## mars, Methionyl-tRNA synthetase, Danio rerio

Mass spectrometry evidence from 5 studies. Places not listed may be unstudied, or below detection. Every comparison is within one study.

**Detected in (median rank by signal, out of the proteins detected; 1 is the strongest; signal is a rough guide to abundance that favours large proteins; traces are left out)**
* liver — #1200 of 5200 (1 study)
* embryo — #1700 of 7700 (1 study)
* ventricle — #1500 of 5000 (1 study)
* atrium — #1600 of 5300 (1 study)
* larval trunk — #1700 of 5700 (1 study)
* larva — #830 of 1300 (1 study)

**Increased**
* eif2b3 knockout vs wild type, in deyolked whole zebrafish larvae: 1.3-fold (n=3)